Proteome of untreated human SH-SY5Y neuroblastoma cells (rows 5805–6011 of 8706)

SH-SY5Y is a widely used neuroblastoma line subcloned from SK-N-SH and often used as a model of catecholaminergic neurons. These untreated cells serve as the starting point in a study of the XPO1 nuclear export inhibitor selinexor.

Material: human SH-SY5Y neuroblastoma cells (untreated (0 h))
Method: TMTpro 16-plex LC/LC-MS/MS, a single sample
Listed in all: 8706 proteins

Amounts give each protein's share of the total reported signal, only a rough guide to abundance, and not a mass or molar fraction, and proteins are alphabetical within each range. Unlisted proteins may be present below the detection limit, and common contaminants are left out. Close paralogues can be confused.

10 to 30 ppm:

| gene | protein name |
| --- | --- |
| A0A0J9YYD9 | Tudor domain-containing protein |
| ABL2 | Tyrosine-protein kinase ABL2 |
| ADAM15 | Disintegrin and metalloproteinase domain-containing protein 15 |
| ADAMTS9 | A disintegrin and metalloproteinase with thrombospondin motifs 9 |
| ADO | 2-aminoethanethiol dioxygenase |
| AFTPH | Aftiphilin |
| AGFG2 | Arf-GAP domain and FG repeat-containing protein 2 |
| ANK3 | Ankyrin-3 |
| APPBP2 | Amyloid protein-binding protein 2 |
| ARHGAP23 | Rho GTPase-activating protein 23 |
| ARHGAP42 | Rho GTPase-activating protein 42 |
| ARHGEF18 | Rho guanine nucleotide exchange factor 18 |
| ASAP2 | Arf-GAP with SH3 domain, ANK repeat and PH domain-containing protein 2 |
| ASDURF | ASNSD1 upstream open reading frame protein |
| ASXL1 | Polycomb group protein ASXL1 |
| B3KQ86 | cDNA FLJ33098 fis, clone TRACH2000780, highly similar to Parathyroid hormone-responsiveB1 gene protein |
| B4DYP3 | E3 ubiquitin-protein ligase CBL |
| B8XCX8 | EPC1/ASXL2b fusion protein |
| BAD | Bcl2-associated agonist of cell death |
| BEND5 | BEN domain-containing protein 5 |
| BIN3 | Bridging integrator 3 |
| BIRC2 | Baculoviral IAP repeat-containing protein 2 |
| BRCA2 | Breast cancer type 2 susceptibility protein |
| C19orf47 | Uncharacterized protein C19orf47 |
| CARD19 | Caspase recruitment domain-containing protein 19 |
| CBARP | Voltage-dependent calcium channel beta subunit-associated regulatory protein |
| CBLB | E3 ubiquitin-protein ligase CBL-B |
| CEP162 | Centrosomal protein of 162 kDa |
| CEP295 | Centrosomal protein of 295 kDa |
| CEP63 | Centrosomal protein of 63 kDa |
| CHID1 | Chitinase domain-containing protein 1 |
| CRYBG3 | Very large A-kinase anchor protein |
| CTNND2 | Catenin delta-2 |
| CUL7 | Cullin-7 |
| DBF4 | Protein DBF4 homolog A |
| DCAF10 | DDB1- and CUL4-associated factor 10 |
| DCTN6 | Dynactin subunit 6 |
| DCUN1D5 | DCN1-like protein 5 |
| DDRGK1 | DDRGK domain-containing protein 1 |
| DKFZp779A0729 | E3 ubiquitin-protein ligase CBL |
| DMD | Dystrophin |
| DNAH12 | Dynein heavy chain 12, axonemal |
| DNAH6 | Dynein axonemal heavy chain 6 |
| DOCK5 | Dedicator of cytokinesis protein 5 |
| DPY19L1 | Probable C-mannosyltransferase DPY19L1 |
| DUS3L | tRNA-dihydrouridine(47) synthase [NAD(P)(+)]-like |
| DYNLL2 | Dynein light chain 2, cytoplasmic |
| E2F6 | Transcription factor E2F6 |
| EFNB2 | Ephrin-B2 |
| EXTL3 | Exostosin-like 3 |
| FAM50B | Protein FAM50B |
| FANCA | Fanconi anemia group A protein |
| FBXL18 | F-box/LRR-repeat protein 18 |
| FEV | Protein FEV |
| FHOD3 | FH1/FH2 domain-containing protein 3 |
| FOXG1 | Forkhead box protein G1 |
| FOXRED2 | FAD-dependent oxidoreductase domain-containing protein 2 |
| FUT8 | Alpha-(1,6)-fucosyltransferase |
| GABPA | GA-binding protein alpha chain |
| GAMT | Guanidinoacetate N-methyltransferase |
| GBA2 | Non-lysosomal glucosylceramidase |
| GEMIN2 | Gem-associated protein 2 |
| GFPT2 | Glutamine--fructose-6-phosphate aminotransferase [isomerizing] 2 |
| GGCX | Vitamin K-dependent gamma-carboxylase |
| GOPC | Golgi-associated PDZ and coiled-coil motif-containing protein |
| GOSR2 | Golgi SNAP receptor complex member 2 |
| GPN1 | GPN-loop GTPase 1 |
| GPRASP2 | G-protein coupled receptor-associated sorting protein 2 |
| HABP4 | Intracellular hyaluronan-binding protein 4 |
| HID1 | Protein HID1 |
| HMCES | Abasic site processing protein HMCES |
| HOMER1 | Homer protein homolog 1 |
| IFT56 | Intraflagellar transport protein 56 |
| INCENP | Inner centromere protein |
| INPP5K | Inositol polyphosphate 5-phosphatase K |
| INSR | Insulin receptor |
| INTS12 | Integrator complex subunit 12 |
| IPMK | Inositol polyphosphate multikinase |
| ITPRIP | Inositol 1,4,5-trisphosphate receptor-interacting protein |
| JADE1 | Protein Jade-1 |
| KATNA1 | Katanin p60 ATPase-containing subunit A1 |
| KCNAB2 | Voltage-gated potassium channel subunit beta-2 |
| KDM6B | Lysine-specific demethylase 6B |
| KHNYN | Protein KHNYN |
| KRI1_10676674_96aa |  |
| LGALS8 | Galectin-8 |
| LRRC1 | Leucine-rich repeat-containing protein 1 |
| LRRC41 | Leucine-rich repeat-containing protein 41 |
| MAP3K20 | Mitogen-activated protein kinase kinase kinase 20 |
| MATN2 | Matrilin-2 |
| MBTD1 | MBT domain-containing protein 1 |
| MCM9 | DNA helicase MCM9 |
| MEA1 | Male-enhanced antigen 1 |
| METTL6 | tRNA N(3)-cytidine methyltransferase METTL6 |
| MGAT5 | Alpha-1,6-mannosylglycoprotein 6-beta-N-acetylglucosaminyltransferase A |
| MIS18BP1 | Mis18-binding protein 1 |
| MOB2 | MOB kinase activator 2 |
| MON1B | Vacuolar fusion protein MON1 homolog B |
| MRC2 | C-type mannose receptor 2 |
| MRPL30 | Large ribosomal subunit protein uL30m |
| MTFMT | Methionyl-tRNA formyltransferase, mitochondrial |
| NBPF15_148556096_49aa |  |
| NEB | Nebulin |
| NECTIN1 | Nectin-1 |
| NHERF2 | Na(+)/H(+) exchange regulatory cofactor NHE-RF2 |
| NHS | Actin remodeling regulator NHS |
| NLGN3 | Neuroligin-3 |
| NPIPB2 | Nuclear pore complex-interacting protein family member B2 |
| NPR2 | Atrial natriuretic peptide receptor 2 |
| NRP2 | Neuropilin-2 |
| NSG1 | Neuronal vesicle trafficking-associated protein 1 |
| NSL1 | Kinetochore-associated protein NSL1 homolog |
| NUP42 | Nucleoporin NUP42 |
| NUSAP1 | Nucleolar and spindle-associated protein 1 |
| P2RX3 | P2X purinoceptor 3 |
| PAN2 | PAN2-PAN3 deadenylation complex catalytic subunit PAN2 |
| PARL | Presenilin-associated rhomboid-like protein, mitochondrial |
| PCLAF | PCNA-associated factor |
| PDP2 | [Pyruvate dehydrogenase [acetyl-transferring]]-phosphatase 2, mitochondrial |
| PDZD8 | PDZ domain-containing protein 8 |
| PEX16 | Peroxisomal membrane protein PEX16 |
| PHF1 | PHD finger protein 1 |
| PIAS3 | E3 SUMO-protein ligase PIAS3 |
| PLEKHG5 | Pleckstrin homology domain-containing family G member 5 |
| PLEKHH3 | Pleckstrin homology domain-containing family H member 3 |
| PLIN2 | Perilipin-2 |
| POMK | Protein O-mannose kinase |
| POMT1 | Protein O-mannosyl-transferase 1 |
| POMT2 | Protein O-mannosyl-transferase 2 |
| PPP2R3C | Serine/threonine-protein phosphatase 2A regulatory subunit B'' subunit gamma |
| PRAME | Melanoma antigen preferentially expressed in tumors |
| PTDSS1 | Phosphatidylserine synthase 1 |
| PTPMT1 | Phosphatidylglycerophosphatase and protein-tyrosine phosphatase 1 |
| PYROXD1 | Pyridine nucleotide-disulfide oxidoreductase domain-containing protein 1 |
| Q13088 | ZEB |
| Q59HE8 | SEC14-like protein 1 |
| RALGAPA2 | Ral GTPase-activating protein subunit alpha-2 |
| RANBP10 | Ran-binding protein 10 |
| RBM7 | RNA-binding protein 7 |
| RECQL5 | ATP-dependent DNA helicase Q5 |
| RET | Proto-oncogene tyrosine-protein kinase receptor Ret |
| RGS19 | Regulator of G-protein signaling 19 |
| RHOBTB3 | Rho-related BTB domain-containing protein 3 |
| RIMBP2 | RIMS-binding protein 2 |
| RIPK1 | Receptor-interacting serine/threonine-protein kinase 1 |
| RMND1 | Required for meiotic nuclear division protein 1 homolog |
| RNF216 | E3 ubiquitin-protein ligase RNF216 |
| RPE | Ribulose-phosphate 3-epimerase |
| RSPRY1 | RING finger and SPRY domain-containing protein 1 |
| RTTN | Rotatin |
| SAMD4B | Protein Smaug homolog 2 |
| SCRN2 | Secernin-2 |
| SERINC1 | Serine incorporator 1 |
| SF3B5 | Splicing factor 3B subunit 5 |
| SFXN2 | Sideroflexin-2 |
| SFXN5 | Sideroflexin-5 |
| SGIP1 | SH3-containing GRB2-like protein 3-interacting protein 1 |
| SIGMAR1 | Sigma non-opioid intracellular receptor 1 |
| SLC25A44 | Solute carrier family 25 member 44 |
| SLC39A11 | Zinc transporter ZIP11 |
| SLITRK6 | SLIT and NTRK-like protein 6 |
| SMG5 | Nonsense-mediated mRNA decay factor SMG5 |
| SMYD4 | Protein-lysine N-methyltransferase SMYD4 |
| SOS2 | Son of sevenless homolog 2 |
| SRR | Serine racemase |
| STAMBP | STAM-binding protein |
| SURF2 | Surfeit locus protein 2 |
| TBC1D20 | TBC1 domain family member 20 |
| TBC1D22B | TBC1 domain family member 22B |
| TCF25 | Ribosome quality control complex subunit TCF25 |
| TDRD3 | Tudor domain-containing protein 3 |
| TENT4A | Terminal nucleotidyltransferase 4A |
| TFB1M | Dimethyladenosine transferase 1, mitochondrial |
| TIMMDC1 | Complex I assembly factor TIMMDC1, mitochondrial |
| TMED5 | Transmembrane emp24 domain-containing protein 5 |
| TMED9 | Transmembrane emp24 domain-containing protein 9 |
| TMEM223 | Transmembrane protein 223 |
| TMEM263 | Transmembrane protein 263 |
| TMEM45B | Transmembrane protein 45B |
| TNS3 | Tensin-3 |
| TPPP | Tubulin polymerization-promoting protein |
| TRAPPC2L | Trafficking protein particle complex subunit 2-like protein |
| TRIM4 | E3 ubiquitin-protein ligase TRIM4 |
| TRIOBP | TRIO and F-actin-binding protein |
| TRO | Trophinin |
| TSEN54 | tRNA-splicing endonuclease subunit Sen54 |
| TSPYL | TSPYL protein |
| TTC3 | E3 ubiquitin-protein ligase TTC3 |
| TTC39C | Tetratricopeptide repeat protein 39C |
| TUBGCP6 | Gamma-tubulin complex component 6 |
| UBTD2 | Ubiquitin domain-containing protein 2 |
| VCAN | Versican core protein |
| VEZF1 | Vascular endothelial zinc finger 1 |
| VPS13B | Intermembrane lipid transfer protein VPS13B |
| WRN | Bifunctional 3'-5' exonuclease/ATP-dependent helicase WRN |
| ZDBF2 | DBF4-type zinc finger-containing protein 2 |
| ZDHHC13 | Palmitoyltransferase ZDHHC13 |
| ZKSCAN1_99621129_200aa |  |
| ZKSCAN8 | Zinc finger protein with KRAB and SCAN domains 8 |
| ZNF143 | Zinc finger protein 143 |
| ZNF385A | Zinc finger protein 385A |
| ZNF507 | Zinc finger protein 507 |
| ZNF540 | Zinc finger protein 540 |
| ZNF625 | Zinc finger protein 625 |
| ZNF777 | Zinc finger protein 777 |
| ZNF800 | Zinc finger protein 800 |
| ZSWIM9 | Uncharacterized protein ZSWIM9 |